**TPO (Thyroid peroxidase) in Homo sapiens**

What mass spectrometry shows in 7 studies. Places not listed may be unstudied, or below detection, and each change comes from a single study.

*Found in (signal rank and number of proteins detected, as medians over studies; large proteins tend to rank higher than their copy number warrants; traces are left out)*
thyroid [rank 85 of 1900 (3 studies, 69 to 200)]
thyroid gland [rank 240 of 4000 (3 studies, 240 to 310)]
hCMEC/D3 cells [rank 1800 of 3200 (1 study)]